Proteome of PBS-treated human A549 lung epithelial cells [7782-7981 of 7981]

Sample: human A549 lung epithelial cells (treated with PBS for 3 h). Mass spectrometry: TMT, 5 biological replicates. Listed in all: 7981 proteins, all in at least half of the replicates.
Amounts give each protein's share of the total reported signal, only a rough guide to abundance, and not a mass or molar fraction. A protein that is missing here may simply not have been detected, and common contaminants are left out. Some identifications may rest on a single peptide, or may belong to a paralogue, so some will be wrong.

rank	gene	accession	description	amount (ppm)
7782	PIAS1	O75925	E3 SUMO-protein ligase PIAS1	1.6
7783	TRAPPC10	P48553	Trafficking protein particle complex subunit 10	1.6
7784	ABHD18	Q0P651	Protein ABHD18	1.6
7785	SIRT7	Q9NRC8	NAD-dependent protein deacetylase sirtuin-7	1.6
7786	C1RL	Q9NZP8	Complement C1r subcomponent-like protein	1.6
7787	TTC39C	Q8N584	Tetratricopeptide repeat protein 39C	1.6
7788	SIK3	Q9Y2K2	Serine/threonine-protein kinase SIK3	1.5
7789	ARHGAP42	A6NI28	Rho GTPase-activating protein 42	1.5
7790	LZTR1	Q8N653	Leucine-zipper-like transcriptional regulator 1	1.5
7791	B7Z933	0.822504060710957		1.5
7792	NRM	Q8IXM6	Nurim	1.5
7793	TOMM40L	Q969M1	Mitochondrial import receptor subunit TOM40B	1.5
7794	CDK17	Q00537	Cyclin-dependent kinase 17	1.5
7795	hsa:4943	0.963802125506073		1.5
7796	PTPRS	Q13332	Receptor-type tyrosine-protein phosphatase S	1.5
7797	RFX2	P48378	DNA-binding protein RFX2	1.5
7798	FZD6	O60353	Frizzled-6	1.5
7799	KLHL5	Q96PQ7	Kelch-like protein 5	1.5
7800	INPP5B	P32019	Type II inositol 1,4,5-trisphosphate 5-phosphatase	1.5
7801	B9A006	0.787546681057744		1.5
7802	ZDHHC6	Q9H6R6	Palmitoyltransferase ZDHHC6	1.5
7803	PLEKHG4	Q58EX7	Puratrophin-1	1.5
7804	SLC46A1	Q96NT5	Proton-coupled folate transporter	1.5
7805	IL27RA	Q6UWB1	Interleukin-27 receptor subunit alpha	1.5
7806	SMIM7	Q9BQ49	Small integral membrane protein 7	1.5
7807	CAPN15	O75808	Calpain-15	1.5
7808	MYO15B	Q96JP2	Unconventional myosin-XVB	1.5
7809	FBXW5	Q969U6	F-box/WD repeat-containing protein 5	1.5
7810	STIL	Q15468	SCL-interrupting locus protein	1.5
7811	ARHGEF39	Q8N4T4	Rho guanine nucleotide exchange factor 39	1.5
7812	PEMT	Q9UBM1	Phosphatidylethanolamine N-methyltransferase	1.4
7813	RPS6KA4	O75676	Ribosomal protein S6 kinase alpha-4	1.4
7814	ACTR3B	Q9P1U1	Actin-related protein 3B	1.4
7815	AP5S1	Q9NUS5	AP-5 complex subunit sigma-1	1.4
7816	CHST10	O43529	Carbohydrate sulfotransferase 10	1.4
7817	aci:ACIAD0636	0.923254917084458		1.4
7818	SLC48A1	Q6P1K1	Heme transporter HRG1	1.4
7819	PCMTD1	Q96MG8	Protein-L-isoaspartate O-methyltransferase domain-containing protein 1	1.4
7820	ARHGEF15	O94989	Rho guanine nucleotide exchange factor 15	1.4
7821	TMEM258	P61165	Dolichyl-diphosphooligosaccharide--protein glycosyltransferase subunit TMEM258	1.4
7822	PDE4A	P27815	3',5'-cyclic-AMP phosphodiesterase 4A	1.4
7823	MAPK4	P31152	Mitogen-activated protein kinase 4	1.4
7824	PREX2	Q70Z35	Phosphatidylinositol 3,4,5-trisphosphate-dependent Rac exchanger 2 protein	1.4
7825	MTF1	Q14872	Metal regulatory transcription factor 1	1.4
7826	ELF4	Q99607	ETS-related transcription factor Elf-4	1.4
7827	ARMC5	Q96C12	Armadillo repeat-containing protein 5	1.4
7828	UGT8	Q16880	2-hydroxyacylsphingosine 1-beta-galactosyltransferase	1.4
7829	MLH3	Q9UHC1	DNA mismatch repair protein Mlh3	1.4
7830	SAMD4A	Q9UPU9	Protein Smaug homolog 1	1.4
7831	JMJD4	Q9H9V9	2-oxoglutarate and iron-dependent oxygenase JMJD4	1.4
7832	ADCY7	P51828	Adenylate cyclase type 7	1.4
7833	ULBP2	Q9BZM5	UL16-binding protein 2	1.4
7834	TMEM186	Q96B77	Transmembrane protein 186	1.4
7835	LAMB2	P55268	Laminin subunit beta-2	1.4
7836	LRR1	Q96L50	Leucine-rich repeat protein 1	1.4
7837	CYBRD1	Q53TN4	Plasma membrane ascorbate-dependent reductase CYBRD1	1.4
7838	AP5Z1	O43299	AP-5 complex subunit zeta-1	1.4
7839	GABRB3	P28472	Gamma-aminobutyric acid receptor subunit beta-3	1.4
7840	SLC6A15	Q9H2J7	Sodium-dependent neutral amino acid transporter B(0)AT2	1.4
7841	ZNF124	Q15973	Zinc finger protein 124	1.4
7842	PRDM15	P57071	PR domain zinc finger protein 15	1.4
7843	NR1H3	Q13133	Oxysterols receptor LXR-alpha	1.3
7844	DIP2C	Q9Y2E4	Disco-interacting protein 2 homolog C	1.3
7845	WSB2	Q9NYS7	WD repeat and SOCS box-containing protein 2	1.3
7846	CD82	P27701	CD82 antigen	1.3
7847	SPANXB1	Q9NS25	Sperm protein associated with the nucleus on the X chromosome B1	1.3
7848	GFAP	P14136	Glial fibrillary acidic protein	1.3
7849	CCDC38	Q502W7	Coiled-coil domain-containing protein 38	1.3
7850	SFMBT1	Q9UHJ3	Scm-like with four MBT domains protein 1	1.3
7851	SLC35E1	Q96K37	Solute carrier family 35 member E1	1.3
7852	MPP1	Q00013	55 kDa erythrocyte membrane protein	1.3
7853	NCKAP5L	Q9HCH0	Nck-associated protein 5-like	1.3
7854	KLC3	Q6P597	Kinesin light chain 3	1.3
7855	SLC38A9	Q8NBW4	Neutral amino acid transporter 9	1.3
7856	KLHL7	Q8IXQ5	Kelch-like protein 7	1.3
7857	TBC1D12	O60347	TBC1 domain family member 12	1.3
7858	CACFD1	Q9UGQ2	Calcium channel flower homolog	1.3
7859	FNIP1	Q8TF40	Folliculin-interacting protein 1	1.3
7860	ARMH3	Q5T2E6	Armadillo-like helical domain-containing protein 3	1.3
7861	CFAP337	Q8IV35	Cilia- and flagella-associated protein 337	1.3
7862	IFIT3	O14879	Interferon-induced protein with tetratricopeptide repeats 3	1.3
7863	FAM171A1	Q5VUB5	Protein FAM171A1	1.3
7864	DHDDS	Q86SQ9	Dehydrodolichyl diphosphate synthase complex subunit DHDDS	1.3
7865	AMMECR1L	Q6DCA0	AMMECR1-like protein	1.3
7866	ZNF155	Q12901	Zinc finger protein 155	1.3
7867	HYI	Q5T013	Putative hydroxypyruvate isomerase	1.3
7868	ZNF768	Q9H5H4	Zinc finger protein 768	1.3
7869	WDR19	Q8NEZ3	WD repeat-containing protein 19	1.3
7870	MUC16	Q8WXI7	Mucin-16	1.2
7871	RFXANK	O14593	DNA-binding protein RFXANK	1.2
7872	RAB11FIP3	O75154	Rab11 family-interacting protein 3	1.2
7873	FRS2	Q8WU20	Fibroblast growth factor receptor substrate 2	1.2
7874	WDR24	Q96S15	GATOR2 complex protein WDR24	1.2
7875	WASH6P	Q9NQA3	WAS protein family homolog 6	1.2
7876	RNF11	Q9Y3C5	RING finger protein 11	1.2
7877	MPC1	Q9Y5U8	Mitochondrial pyruvate carrier 1	1.2
7878	B3KR78	0.837102424804558		1.2
7879	hsa:79627	0.806362124463519		1.2
7880	DENND3	A2RUS2	DENN domain-containing protein 3	1.2
7881	ERN1	O75460	Serine/threonine-protein kinase/endoribonuclease IRE1	1.2
7882	SLC25A28	Q96A46	Mitoferrin-2	1.2
7883	TMEM106C	Q9BVX2	Transmembrane protein 106C	1.2
7884	SLC25A16	P16260	Solute carrier family 25 member 16	1.2
7885	STN1	Q9H668	CST complex subunit STN1	1.2
7886	ACSL6	Q9UKU0	Long-chain-fatty-acid--CoA ligase 6	1.2
7887	IPO13	O94829	Importin-13	1.2
7888	RAB7B	Q96AH8	Ras-related protein Rab-7b	1.2
7889	SLC23A1	Q9UHI7	Solute carrier family 23 member 1	1.2
7890	SPRED2	Q7Z698	Sprouty-related, EVH1 domain-containing protein 2	1.2
7891	BMAL1	O00327	Basic helix-loop-helix ARNT-like protein 1	1.2
7892	CHST14	Q8NCH0	Carbohydrate sulfotransferase 14	1.2
7893	B2RXK3	0.755085387443824		1.2
7894	NAV3	Q8IVL0	Neuron navigator 3	1.2
7895	NPR3	P17342	Atrial natriuretic peptide receptor 3	1.2
7896	SH3BP2	P78314	SH3 domain-binding protein 2	1.2
7897	ZNF319	Q9P2F9	Zinc finger protein 319	1.2
7898	DOCK11	Q5JSL3	Dedicator of cytokinesis protein 11	1.2
7899	PEX10	O60683	Peroxisome biogenesis factor 10	1.2
7900	PLEKHA4	Q9H4M7	Pleckstrin homology domain-containing family A member 4	1.2
7901	PPP1R15B	Q5SWA1	Protein phosphatase 1 regulatory subunit 15B	1.2
7902	DPYSL3	Q14195	Dihydropyrimidinase-related protein 3	1.2
7903	CTDNEP1	O95476	CTD nuclear envelope phosphatase 1	1.1
7904	C2CD2	Q9Y426	C2 domain-containing protein 2	1.1
7905	UBR3	Q6ZT12	E3 ubiquitin-protein ligase UBR3	1.1
7906	LYSMD1	Q96S90	LysM and putative peptidoglycan-binding domain-containing protein 1	1.1
7907	OSBPL6	Q9BZF3	Oxysterol-binding protein-related protein 6	1.1
7908	EZH1	Q92800	Histone-lysine N-methyltransferase EZH1	1.1
7909	SLC43A1	O75387	Large neutral amino acids transporter small subunit 3	1.1
7910	A1L3D4	0.82088539445629		1.1
7911	ZCCHC4	Q9H5U6	rRNA N(6)-adenosine-methyltransferase ZCCHC4	1.1
7912	A5D8W3	0.965406443461782		1.1
7913	ALG6	Q9Y672	Dolichyl pyrophosphate Man9GlcNAc2 alpha-1,3-glucosyltransferase	1.1
7914	STX1A	Q16623	Syntaxin-1A	1.1
7915	ADPRM	Q3LIE5	Manganese-dependent ADP-ribose/CDP-alcohol diphosphatase	1.1
7916	APOBEC3C	Q9NRW3	DNA dC->dU-editing enzyme APOBEC-3C	1.1
7917	PACC1	Q9H813	Proton-activated chloride channel	1.1
7918	MRAS	O14807	Ras-related protein M-Ras	1.1
7919	hsa:27076	0.955141694225388		1.1
7920	PSMB9	P28065	Proteasome subunit beta type-9	1.1
7921	BCDIN3D	Q7Z5W3	RNA 5'-monophosphate methyltransferase	1.1
7922	PDE10A	Q9Y233	cAMP and cAMP-inhibited cGMP 3',5'-cyclic phosphodiesterase 10A	1.1
7923	CAMKMT	Q7Z624	Calmodulin-lysine N-methyltransferase	1.1
7924	MIEF1	Q9NQG6	Mitochondrial dynamics protein MIEF1	1.1
7925	EFR3B	Q9Y2G0	Protein EFR3 homolog B	1.1
7926	SCYL3	Q8IZE3	Protein-associating with the carboxyl-terminal domain of ezrin	1.1
7927	HFE	Q30201	Hereditary hemochromatosis protein	1.1
7928	EEPD1	Q7L9B9	Endonuclease/exonuclease/phosphatase family domain-containing protein 1	1.1
7929	EGR1	P18146	Early growth response protein 1	1.1
7930	PANX2	Q96RD6	Pannexin-2	1
7931	PPM1N	Q8N819	Probable protein phosphatase 1N	1
7932	INPP4A	Q96PE3	Inositol polyphosphate-4-phosphatase type I A	1
7933	TMEM62	Q0P6H9	Transmembrane protein 62	1
7934	GPRASP2	Q96D09	G-protein coupled receptor-associated sorting protein 2	1
7935	ZBTB2	Q8N680	Zinc finger and BTB domain-containing protein 2	1
7936	UBIAD1	Q9Y5Z9	UbiA prenyltransferase domain-containing protein 1	1
7937	NEK3	P51956	Serine/threonine-protein kinase Nek3	1
7938	STARD13	Q9Y3M8	StAR-related lipid transfer protein 13	1
7939	LYRM9	A8MSI8	LYR motif-containing protein 9	1
7940	ACSS2	Q9NR19	Acetyl-coenzyme A synthetase, cytoplasmic	1
7941	RFESD	Q8TAC1	Rieske domain-containing protein	1
7942	PIDD1	Q9HB75	p53-induced death domain-containing protein 1	1
7943	TMEM181	Q9P2C4	Transmembrane protein 181	1
7944	IRAK2	O43187	Interleukin-1 receptor-associated kinase-like 2	1
7945	SLC25A41	Q8N5S1	Mitochondrial carrier protein SCaMC-3L	1
7946	DDX60L	Q5H9U9	Probable ATP-dependent RNA helicase DDX60-like	1
7947	TSPOAP1	O95153	Peripheral-type benzodiazepine receptor-associated protein 1	1
7948	ZFP36	P26651	mRNA decay activator protein ZFP36	1
7949	FBXO42	Q6P3S6	F-box only protein 42	0.98
7950	CRLS1	Q9UJA2	Cardiolipin synthase (CMP-forming)	0.98
7951	WDR25	Q64LD2	WD repeat-containing protein 25	0.98
7952	KIAA2012	Q0VF49	Uncharacterized protein KIAA2012	0.97
7953	SGCB	Q16585	Beta-sarcoglycan	0.96
7954	CADPS	Q9ULU8	Calcium-dependent secretion activator 1	0.96
7955	MTMR12	Q9C0I1	Myotubularin-related protein 12	0.96
7956	KATNIP	O60303	Katanin-interacting protein	0.95
7957	SNAPC3	Q92966	snRNA-activating protein complex subunit 3	0.95
7958	SGMS2	Q8NHU3	Phosphatidylcholine:ceramide cholinephosphotransferase 2	0.94
7959	RGPD5	Q99666	RANBP2-like and GRIP domain-containing protein 5/6	0.94
7960	NAGPA	Q9UK23	N-acetylglucosamine-1-phosphodiester alpha-N-acetylglucosaminidase	0.93
7961	SCD5	Q86SK9	Stearoyl-CoA desaturase 5	0.93
7962	STIM2	Q9P246	Stromal interaction molecule 2	0.9
7963	GNG4	P50150	Guanine nucleotide-binding protein G(I)/G(S)/G(O) subunit gamma-4	0.89
7964	MRS2	Q9HD23	Magnesium transporter MRS2 homolog, mitochondrial	0.84
7965	SELENOT	P62341	Thioredoxin reductase-like selenoprotein T	0.84
7966	MYADM	Q96S97	Myeloid-associated differentiation marker	0.81
7967	CDIN1	Q9Y2V0	CDAN1-interacting nuclease 1	0.81
7968	MIGA2	Q7L4E1	Mitoguardin 2	0.8
7969	SFT2D1	Q8WV19	Vesicle transport protein SFT2A	0.78
7970	CENPP	Q6IPU0	Centromere protein P	0.77
7971	TAPT1	Q6NXT6	Transmembrane anterior posterior transformation protein 1 homolog	0.76
7972	SLC9A7	Q96T83	Sodium/hydrogen exchanger 7	0.76
7973	PRKAG2	Q9UGJ0	5'-AMP-activated protein kinase subunit gamma-2	0.73
7974	SAMD8	Q96LT4	Sphingomyelin synthase-related protein 1	0.73
7975	XRCC2	O43543	DNA repair protein XRCC2	0.7
7976	TSPYL4	Q9UJ04	Testis-specific Y-encoded-like protein 4	0.7
7977	MT-CYB	P00156	Cytochrome b	0.67
7978	MFSD8	Q8NHS3	Major facilitator superfamily domain-containing protein 8	0.66
7979	G6PC3	Q9BUM1	Glucose-6-phosphatase 3	0.66
7980	SAV1	Q9H4B6	Protein salvador homolog 1	0.62
7981	TMEM128	Q5BJH2	Transmembrane protein 128	0.61